**Putative mitochondrial RNA binding complex 1 subunit (C4B63_11g93), Trypanosoma cruzi**

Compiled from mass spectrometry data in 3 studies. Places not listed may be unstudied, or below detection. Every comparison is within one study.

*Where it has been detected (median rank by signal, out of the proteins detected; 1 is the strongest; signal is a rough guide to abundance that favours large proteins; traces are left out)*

• cultured cells (Trypanosoma cruzi with Rattus norvegicus) — #340 of 3100 (1 study)
• cultured cells — #400 of 3200 (1 study)
• trypomastigotes — #430 of 2300 (1 study)

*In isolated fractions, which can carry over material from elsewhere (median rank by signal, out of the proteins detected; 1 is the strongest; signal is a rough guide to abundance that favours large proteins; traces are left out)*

• cultured cells, soluble fraction — #170 of 2000 (1 study)